HexCer with a 18:0 acyl chain

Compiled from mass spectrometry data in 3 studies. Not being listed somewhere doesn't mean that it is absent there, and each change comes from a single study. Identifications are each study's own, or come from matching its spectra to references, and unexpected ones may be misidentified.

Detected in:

- blood plasma (Homo sapiens) | 1 study
- cerebral cortex (Mus musculus) | 1 study
- skeletal muscle (Mus musculus) | 1 study
- entorhinal cortex (Mus musculus) | 1 study
- primary visual cortex (Mus musculus) | 1 study

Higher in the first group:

- aged (112 weeks) vs young (8 weeks) — femoral muscle of male C57BL/6J mice — 1.7-fold (n=5)